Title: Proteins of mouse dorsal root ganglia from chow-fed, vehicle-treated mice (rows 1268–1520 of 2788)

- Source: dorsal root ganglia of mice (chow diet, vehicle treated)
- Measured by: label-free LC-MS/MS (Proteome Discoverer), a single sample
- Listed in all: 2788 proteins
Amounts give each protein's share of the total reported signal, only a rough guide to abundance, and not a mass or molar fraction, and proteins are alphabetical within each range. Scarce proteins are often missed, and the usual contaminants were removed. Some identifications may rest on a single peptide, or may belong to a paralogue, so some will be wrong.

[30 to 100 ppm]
Gene,Accession
Abce1,P61222
Acad9,Q8JZN5
Actl6a,Q9Z2N8
Agfg1,A0A087WR52
Agl,F8VPN4
Agpat1,A0A0R4J263
Aldh1a1,P24549
Aldh5a1,Q8BWF0
Ap3m1,Q9JKC8
Api5,O35841
Aqp1,Q02013
Arl1,P61211
Arpc2,Q9CVB6
Aspn,Q99MQ4
Bag6,Q9Z1R2
Bclaf1,Q8K019
Bpnt1,A0A1B0GRV0
Cfh,E9Q8I0
Clint1,Q5SUH6
Cnbp,P53996
Crkl,P47941
Cse1l,Q9ERK4
Ctbp1,O88712
Cul3,Q9JLV5
Ddx17,Q3U741
Dnah3,Q8BW94
Dnajb4,Q9D832
Dusp15,Q8R4V2
Ecpas,Q6PDI5
Efemp1,Q8BPB5
Eif4e,P63073
Emc8,O70378
Emd,O08579
Fam136a,Q9CR98
Fnbp1,Q80TY0
Gbf1,Q6DFZ1
Gm27029,A2A4P4
Gnai3,Q9DC51
Gorasp2,Q99JX3
Gsk3b,E9QAQ5
Hagh,G5E8T9
Ilf2,Q9CXY6
Itgb2,P11835
Itih2,G3X977
Kctd12,A0A0R4J2B2
Kdelr3,Q8R1L4
Lman1,Q9D0F3
Lman2l,D3Z4P2
Lsamp,A0ABA7IW12
Ltf,P08071
Lyz2,P08905
Macf1,B1ARU4
Mrpl12,Q9DB15
Mtmr2,Q9Z2D1
Mtx2,O88441
Naa15,G3X8Y3
Naa50,Q6PGB6
Naga,Q9QWR8
Nckap1,A2AS98
Nucb2,P81117
Os9,Q8K2C7
Pals2,Q9JLB0
Parva,Q9EPC1
Pdcd10,Q8VE70
Pdcd6ip,Q9WU78
Pllp,Q9DCU2
Por,P37040
Prkar2a,Q8K1M3
Prkcd,P28867
Prrc2a,Q7TSC1
Psmb1,O09061
Rab35,Q6PHN9
Rab3a,P63011
Rai1,Q61818
Rap2a,Q80ZJ1
Rnf214,Q8BFU3
Rpl38,Q9JJI8
Rrp36,A0A0R4J045
S100a6,P14069
Sec24c,G3X972
Sec61a1,P61620
Sec62,Q8BU14
Septin11,A0A0J9YUL3
Sf3a2,G3UVU2
Sf3b2,Q3UJB0
Slc1a4,O35874
Slc25a20,Q9Z2Z6
Snx12,Q3V2H3
Sorbs1,A0A286YCI8
Sptbn2,Q68FG2
Srp68,Q8BMA6
Srsf2,Q62093
Srsf5,Q9D8S5
Srsf7,Q8BL97
Stk39,Q9Z1W9
Tbcd,Q8BYA0
Timm44,O35857
Timm50,Q9D880
Tjp1,P39447
Tmem109,Q3UBX0
Tmem145,Q8C4U2
Tmx2,Q9D710
Tns3,A0A5F8MPF2
Tollip,Q9QZ06
Tpr,F6ZDS4
Trip11,E9Q512
Ttc9,Q3V038
Uqcrq,Q9CQ69
Vamp2,B0QZN5
Wfs1,P56695
Zmpste24,Q80W54

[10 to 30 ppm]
Symbol,Protein id
Acads,Q07417
Acin1,Q9JIX8
Actn2,Q9JI91
Adk,P55264
Afg3l2,Q8JZQ2
Aip,O08915
Aldh18a1,Q9Z110
Ank1,A0A0R4J1N7
Arfgef2,A2A5R2
Arpc5l,Q9D898
Arpp19,P56212
Atp6v1e1,P50518
Atp6v1f,Q9D1K2
Bcat2,O35855
Blvrb,E9PZC3
Cadm3,K4DI58
Camk2g,A0A2I3BQP6
Camp,P51437
Cars1,Q9ER72
Cbx1,P83917
Cbx3,P23198
Ccar2,Q8VDP4
Cdv3,Q4VAA2
Chmp1b1,Q99LU0
Clu,Q06890
Cog3,E9QL65
Col18a1,E9QPX1
Cpsf6,H3BJW3
Cpt2,P52825
Csnk2b,P67871
Cstb,Q62426
Cttn,Q60598
Dclk1,Q9JLM8
Ddx6,P54823
Dgki,D3YWQ0
Dgkz,A2AHK0
Dhrs4,Q99LB2
Dpysl4,A0A0R4J1N0
Eci1,P42125
Egfr,Q01279
Eif1a,A0A494BB95
Eif3i,Q9QZD9
Elmo1,Q8BPU7
Enah,E9QLZ9
Eps15,H3BK65
Erh,G3UW85
Fbln1,Q08879
Fdx1,P46656
Gaa,P70699
Gm7324,A0A2I3BRL8
Golph3,Q9CRA5
Gpd2,A2AQR0
Guk1,E9Q7K1
Gypc,Q78HU7
H2-D1,G3UZP7
Hdgfl2,Q3UMU9
Hibch,Q8QZS1
Ilf3,A0A1L1STE4
Inmt,P40936
Itih1,F8WJ05
Jagn1,Q5XKN4
Kcna3,P16390
Kcnj10,Q9JM63
Kpna3,O35344
Lancl1,O89112
Lclat1,Q3UN02
Lims1,Q9D7B2
Lsm6,P62313
Ltbp4,Q8K4G1
Map7d1,A2AJI0
Metap1,Q8BP48
Mpdu1,Q8R0J2
Mpo,P11247
Mrps27,Q8BK72
Mtch2,Q9D050
Mydgf,Q9CPT4
Mylk,B1B1A8
Nans,Q99J77
Ndufb8,Q9D6J5
Ndufs5,Q99LY9
Ndufv3,Q3U422
Nek7,Q9ES74
Nipsnap3b,Q9CQE1
Nucks1,Q80XU3
Ociad1,Q9CRD0
Osbpl8,B9EJ86
Parm1,Q923D3
Pdcd6,P12815
Pdp1,A2AJQ0
Pdxdc1,A0A0R4J034
Pgm2l1,Q8CAA7
Pitpnm2,Q6ZPQ6
Ppa1,Q9D819
Prkar1a,Q9DBC7
Prmt1,Q9JIF0
Psat1,Q99K85
Psma2,P49722
Psmd7,P26516
Psme3,P61290
Pspc1,Q8R326
Pycr2,Q922Q4
Rab5a,Q9CQD1
Rab6a,P35279
Reep1,A0A1D5RLF1
Rgs3,Q9DC04
Rpl30,P62889
RtcA,Q9D7H3
Sarnp,Q9D1J3
Scfd1,Q8BRF7
Septin3,A0A571BE69
Sf1,Q64213
Sgce,F8WGM3
Sgta,Q8BJU0
Slc4a4,A0A668KM61
Slc7a5,Q9Z127
Snrpb2,Q9CQI7
Snrpf,P62307
Sntb2,B7ZNU9
Sorbs2,B9EKP8
Spart,Q8R1X6
Spp1,F8WIP8
Sqstm1,Q64337
Srp54,P14576
Steap3,E9QN92
Stmn2,P55821
Stt3b,A0A0R4J0D3
Tas2r41,P59532
Tcp11l1,Q8BTG3
Tigar,Q8BZA9
Tinagl1,Q99JR5
Tmem167a,Q9CR64
Tmem33,Q9CR67
Tmem65,Q4VAE3
Tnk1,Q5F2B4
Tns1,E9Q0S6
Trap1,Q9CQN1
Tspan8,Q8R3G9
Ubr4,A2AN08
Ufsp2,Q99K23
Vbp1,P61759
Xpo1,Q6P5F9
Ykt6,Q9CQW1